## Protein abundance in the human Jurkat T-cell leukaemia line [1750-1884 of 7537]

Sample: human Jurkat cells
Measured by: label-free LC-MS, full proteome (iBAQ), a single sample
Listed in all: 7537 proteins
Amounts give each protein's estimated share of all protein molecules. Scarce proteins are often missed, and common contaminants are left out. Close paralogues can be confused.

DDX24 (ATP-dependent RNA helicase DDX24)	79 ppm
RAD23A (UV excision repair protein RAD23 homolog A)	79 ppm
CD59 (CD59 glycoprotein)	78 ppm
CERS2 (Ceramide synthase 2)	78 ppm
EPB41 (Protein 4.1)	78 ppm
GIMAP5 (GTPase IMAP family member 5)	78 ppm
HSD17B12 (Very-long-chain 3-oxoacyl-CoA reductase)	78 ppm
STAU1 (Double-stranded RNA-binding protein Staufen homolog 1)	78 ppm
CHCHD3 (MICOS complex subunit MIC19)	78 ppm
SSU72 (RNA polymerase II subunit A C-terminal domain phosphatase SSU72)	78 ppm
DCP1A (mRNA-decapping enzyme 1A)	78 ppm
AARSD1 (Alanyl-tRNA editing protein Aarsd1)	78 ppm
ZC3H11A (Zinc finger CCCH domain-containing protein 11A)	78 ppm
EIF2B3 (Translation initiation factor eIF2B subunit gamma)	78 ppm
UBE2O ((E3-independent) E2 ubiquitin-conjugating enzyme)	78 ppm
ARL2 (ADP-ribosylation factor-like protein 2)	78 ppm
PDS5B (Sister chromatid cohesion protein PDS5 homolog B)	77 ppm
BRD2 (Bromodomain-containing protein 2)	77 ppm
SCFD1 (Sec1 family domain-containing protein 1)	77 ppm
FBXO7 (F-box only protein 7)	77 ppm
BCCIP (BRCA2 and CDKN1A-interacting protein)	77 ppm
ARPC5L (Actin-related protein 2/3 complex subunit 5-like protein)	77 ppm
IPO9 (Importin-9)	77 ppm
ACAA2 (3-ketoacyl-CoA thiolase, mitochondrial)	77 ppm
CMSS1 (Protein CMSS1)	77 ppm
NDUFB10 (NADH dehydrogenase [ubiquinone] 1 beta subcomplex subunit 10)	77 ppm
ALDH16A1 (Aldehyde dehydrogenase family 16 member A1)	77 ppm
RPS6KA1 (Ribosomal protein S6 kinase alpha-1)	77 ppm
NENF (Neudesin)	77 ppm
EIF2AK2 (Interferon-induced, double-stranded RNA-activated protein kinase)	77 ppm
IRF3 (Interferon regulatory factor 3)	77 ppm
FAM120A (Constitutive coactivator of PPAR-gamma-like protein 1)	76 ppm
NEK9 (Serine/threonine-protein kinase Nek9)	76 ppm
PRXL2A (Peroxiredoxin-like 2A)	76 ppm
RBM25 (RNA-binding protein 25)	76 ppm
STT3A (Dolichyl-diphosphooligosaccharide--protein glycosyltransferase subunit STT3A)	76 ppm
GALNT2 (Polypeptide N-acetylgalactosaminyltransferase 2)	76 ppm
ARMT1 (Damage-control phosphatase ARMT1)	76 ppm
ZC3HAV1 (Zinc finger CCCH-type antiviral protein 1)	76 ppm
CAMK2G (Calcium/calmodulin-dependent protein kinase type II subunit gamma)	76 ppm
ICAM3 (Intercellular adhesion molecule 3)	75 ppm
EIF1AD (Probable RNA-binding protein EIF1AD)	75 ppm
STIM1 (Stromal interaction molecule 1)	75 ppm
ACAP1 (Arf-GAP with coiled-coil, ANK repeat and PH domain-containing protein 1)	75 ppm
TMEM263 (Transmembrane protein 263)	75 ppm
SNX12 (Sorting nexin-12)	75 ppm
PCID2 (PCI domain-containing protein 2)	75 ppm
PRKCH (Protein kinase C eta type)	75 ppm
GCLC (Glutamate--cysteine ligase catalytic subunit)	75 ppm
ETS1 (Protein C-ets-1)	75 ppm
FLI1 (Friend leukemia integration 1 transcription factor)	75 ppm
SNRNP27 (U4/U6.U5 small nuclear ribonucleoprotein 27 kDa protein)	75 ppm
ABI1 (Abl interactor 1)	75 ppm
PCYT2 (Ethanolamine-phosphate cytidylyltransferase)	75 ppm
EXOSC5 (Exosome complex component RRP46)	75 ppm
STRBP (Spermatid perinuclear RNA-binding protein)	75 ppm
GRWD1 (Glutamate-rich WD repeat-containing protein 1)	75 ppm
GAMT (Guanidinoacetate N-methyltransferase)	74 ppm
SP1 (Transcription factor Sp1)	74 ppm
UNC45A (Protein unc-45 homolog A)	74 ppm
ZNF207 (BUB3-interacting and GLEBS motif-containing protein ZNF207)	74 ppm
FAM241B (Protein FAM241B)	74 ppm
SNX27 (Sorting nexin-27)	74 ppm
SCRN1 (Secernin-1)	74 ppm
SMCHD1 (Structural maintenance of chromosomes flexible hinge domain-containing protein 1)	74 ppm
CNOT3 (CCR4-NOT transcription complex subunit 3)	74 ppm
STX7 (Syntaxin-7)	74 ppm
DARS2 (Aspartate--tRNA ligase, mitochondrial)	74 ppm
UBE2H (Ubiquitin-conjugating enzyme E2 H)	73 ppm
RCC1 (Regulator of chromosome condensation)	73 ppm
CD2AP (CD2-associated protein)	73 ppm
LUC7L2 (Putative RNA-binding protein Luc7-like 2)	73 ppm
LMNA (Prelamin-A/C)	73 ppm
ACADSB (Short/branched chain specific acyl-CoA dehydrogenase, mitochondrial)	73 ppm
BROX (BRO1 domain-containing protein BROX)	73 ppm
STRADA (STE20-related kinase adapter protein alpha)	73 ppm
YKT6 (Synaptobrevin homolog YKT6)	73 ppm
OPA1 (Dynamin-like GTPase OPA1, mitochondrial)	73 ppm
GPN1 (GPN-loop GTPase 1)	73 ppm
HPF1 (Histone PARylation factor 1)	73 ppm
MTCH2 (Mitochondrial carrier homolog 2)	73 ppm
HSPBP1 (Hsp70-binding protein 1)	73 ppm
SUPT4H1 (Transcription elongation factor SPT4)	73 ppm
STK4 (Serine/threonine-protein kinase 4)	73 ppm
UPF2 (Regulator of nonsense transcripts 2)	73 ppm
PRPF4 (U4/U6 small nuclear ribonucleoprotein Prp4)	73 ppm
RTN4 (Reticulon-4)	73 ppm
PRKAG1 (5'-AMP-activated protein kinase subunit gamma-1)	73 ppm
ELMOD2 (ELMO domain-containing protein 2)	72 ppm
EIF2B4 (Translation initiation factor eIF2B subunit delta)	72 ppm
ADPRS (ADP-ribosylhydrolase ARH3)	72 ppm
HMGN2 (Non-histone chromosomal protein HMG-17)	72 ppm
OSBP (Oxysterol-binding protein 1)	72 ppm
NOP16 (Nucleolar protein 16)	72 ppm
UBQLN2 (Ubiquilin-2)	72 ppm
ICAM2 (Intercellular adhesion molecule 2)	72 ppm
TRAPPC1 (Trafficking protein particle complex subunit 1)	72 ppm
MYEF2 (Myelin expression factor 2)	72 ppm
PAPSS1 (Bifunctional 3'-phosphoadenosine 5'-phosphosulfate synthase 1)	72 ppm
BCLAF1 (Bcl-2-associated transcription factor 1)	72 ppm
KYAT3 (Kynurenine--oxoglutarate transaminase 3)	72 ppm
MAVS (Mitochondrial antiviral-signaling protein)	72 ppm
RO60 (RNA-binding protein RO60)	71 ppm
BABAM1 (BRISC and BRCA1-A complex member 1)	71 ppm
TSSC4 (U5 small nuclear ribonucleoprotein TSSC4)	71 ppm
ERGIC3 (Endoplasmic reticulum-Golgi intermediate compartment protein 3)	71 ppm
DDX19A (ATP-dependent RNA helicase DDX19A)	71 ppm
PPCS (Phosphopantothenate--cysteine ligase)	71 ppm
NTMT1 (N-terminal Xaa-Pro-Lys N-methyltransferase 1)	71 ppm
TDP2 (Tyrosyl-DNA phosphodiesterase 2)	71 ppm
CD5 (T-cell surface glycoprotein CD5)	71 ppm
TACO1 (Translational activator of cytochrome c oxidase 1)	71 ppm
NUP155 (Nuclear pore complex protein Nup155)	71 ppm
ARID1A (AT-rich interactive domain-containing protein 1A)	71 ppm
DUS3L (tRNA-dihydrouridine(47) synthase [NAD(P)(+)]-like)	71 ppm
PICALM (Phosphatidylinositol-binding clathrin assembly protein)	71 ppm
RSU1 (Ras suppressor protein 1)	71 ppm
NOLC1 (Nucleolar and coiled-body phosphoprotein 1)	70 ppm
AP3B1 (AP-3 complex subunit beta-1)	70 ppm
HDGFL2 (Hepatoma-derived growth factor-related protein 2)	70 ppm
POLR1D (DNA-directed RNA polymerases I and III subunit RPAC2)	70 ppm
CNOT2 (CCR4-NOT transcription complex subunit 2)	70 ppm
APOO (MICOS complex subunit MIC26)	70 ppm
VPS37B (Vacuolar protein sorting-associated protein 37B)	70 ppm
CKAP4 (Cytoskeleton-associated protein 4)	70 ppm
THOC2 (THO complex subunit 2)	70 ppm
ORMDL3 (ORM1-like protein 3)	70 ppm
SBDS (Ribosome maturation protein SBDS)	70 ppm
MTA1 (Metastasis-associated protein MTA1)	70 ppm
SMN1 (Survival motor neuron protein)	70 ppm
PDRG1 (p53 and DNA damage-regulated protein 1)	70 ppm
HSPA14 (Heat shock 70 kDa protein 14)	70 ppm
PIP4K2A (Phosphatidylinositol 5-phosphate 4-kinase type-2 alpha)	70 ppm
PALM2AKAP2 (PALM2-AKAP2 fusion protein)	70 ppm
SEC13 (Protein SEC13 homolog)	70 ppm